## Fjoh_4510, Cytokinin riboside 5'-monophosphate phosphoribohydrolase in Flavobacterium johnsoniae

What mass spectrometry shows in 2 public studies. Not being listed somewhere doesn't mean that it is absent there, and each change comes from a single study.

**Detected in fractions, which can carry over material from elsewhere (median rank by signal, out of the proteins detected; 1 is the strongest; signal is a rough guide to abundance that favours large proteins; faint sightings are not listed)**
cultured cells, membranes [no. 270 of 1600 (1 study)]
cultured cells, culture medium [no. 240 of 1200 (1 study)]
cultured cells, soluble fraction [no. 680 of 2400 (1 study)]